**Pseudomonas aeruginosa PA4352 (UspA domain-containing protein)**

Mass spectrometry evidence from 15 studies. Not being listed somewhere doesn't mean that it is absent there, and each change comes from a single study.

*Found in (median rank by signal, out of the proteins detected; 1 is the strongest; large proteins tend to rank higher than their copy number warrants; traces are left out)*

cultured cells; rank 230 of 2800 (10 studies, middle half 160 to 410)
cultured cells (Pseudomonas aeruginosa with Pseudomonas phage WCHPA-P1); rank 290 of 3400 (1 study)
intracellular in epithelial cells (Pseudomonas aeruginosa with Homo sapiens); rank 810 of 4200 (1 study)
cultured cells (Pseudomonas aeruginosa with Pseudomonas phage phiKZ); rank 790 of 3000 (2 studies, 450 to 1100)

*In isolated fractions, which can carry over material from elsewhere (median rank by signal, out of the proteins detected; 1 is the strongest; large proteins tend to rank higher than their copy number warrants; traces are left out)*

cultured cells, cell surface; rank 88 of 930 (1 study)
cultured cells, extracellular vesicles; rank 360 of 1800 (1 study)
cultured cells, soluble fraction; rank 410 of 2200 (1 study)

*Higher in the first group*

Pseudomonas aeruginosa clinical isolate LESB58 grown in cation-adjusted Mueller-Hinton broth | hydrogen peroxide (2 h) vs untreated 2 h control | 1.5x (n=4)